## Entamoeba histolytica NADP-dependent isopropanol dehydrogenase (ADH1) [P35630]

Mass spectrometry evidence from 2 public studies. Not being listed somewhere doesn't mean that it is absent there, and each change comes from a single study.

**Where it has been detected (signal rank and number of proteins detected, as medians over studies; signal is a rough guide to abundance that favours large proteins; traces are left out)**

- cultured cells | #17 of 1800 (1 study)
- 3D intestinal model (Homo sapiens with Entamoeba histolytica) | #120 of 1200 (1 study)

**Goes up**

- Entamoeba histolytica infection vs uninfected, in 3D intestinal tissue model of human colon: 3.2-fold (n=3)